## Pseudomonas putida PP_1245 – SH3b domain-containing protein

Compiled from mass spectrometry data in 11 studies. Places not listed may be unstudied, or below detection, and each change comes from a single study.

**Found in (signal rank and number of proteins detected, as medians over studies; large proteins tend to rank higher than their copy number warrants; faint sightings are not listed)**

* cultured cells	rank 720 of 1900 (9 studies, middle half 640 to 930)

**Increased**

* engineered Pseudomonas putida KT2440 strain grown in M9 minimal medium; p-coumarate added to D-alanine and L-malate vs D-alanine and L-malate alone: quantified only in pCA + ala + mal (n=3)
* Pseudomonas putida KT2440 isoprenol-producing CRISPRi strains; CRISPRi of PP_0813, PP_1769, PP_4189 vs control strain: 5× (n=3)
* Pseudomonas putida KT2440 CRISPRi strains engineered for isoprenol production; CRISPRi PP_0368+PP_0751+PP_4189 vs control strain: 2.1× (n=3)

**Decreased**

* Pseudomonas putida KT2440 wild-type strain cultures; acetate vs glucose as carbon source: 6.9× (n=3)
* Pseudomonas putida KT2440 wild-type strain cultures; glucose with acetate vs glucose alone: 1.6× (n=3)
* cells of engineered Pseudomonas putida KT2440 strains; evolved strain LSM1 vs parental strain JE3692, both in glucose minimal medium: 4.3× (n=4)
* cells of engineered Pseudomonas putida KT2440 strains; evolved strain LSM1 vs parental strain JE3692, both in high sugar mixture medium: 3.1× (n=4)
* Pseudomonas putida KT2440 engineered strain 2595; 24 h vs 8 h in deepwell plates: 2.3× (n=3)
* Pseudomonas putida KT2440 engineered strain 2595; 48 h vs 8 h in deepwell plates: 2.8× (n=3)
* Pseudomonas putida KT2440 engineered strain 2595; 24 h vs 8 h in tubes: 2.2× (n=3)
* Pseudomonas putida KT2440 engineered strain 2595; 48 h vs 8 h in tubes: 5.1× (n=3)
* Pseudomonas putida KT2440 CRISPRi strains engineered for isoprenol production; CRISPRi PP_0368+PP_0812+PP_0815+PP_2136 vs control strain: quantified only in control (n=3)
* Pseudomonas putida KT2440 CRISPRi strains engineered for isoprenol production; CRISPRi PP_0813+PP_0814+PP_0815 vs control strain: quantified only in control (n=3)
* Pseudomonas putida KT2440 CRISPRi strains engineered for isoprenol production; CRISPRi PP_0814+PP_0815+PP_1506 vs control strain: quantified only in control (n=3)
* rhamnolipid-producing Pseudomonas putida JAG1 (KT2440 derivative) cells grown in M9 mineral medium; acetate vs glucose as sole carbon source: 1.7× (n=5)
* genome-reduced Pseudomonas putida KT2440 SEM1.4 cells grown on acetate minimal medium; acetate-evolved clone vs parental strain, both grown in 100 mM acetate: quantified only in Parental (n=4)
* genome-reduced Pseudomonas putida KT2440 SEM1.4 cells grown on acetate minimal medium; gacA E197K and fabB L77P double mutant vs parental strain, both grown in 100 mM acetate: quantified only in Parental (n=4)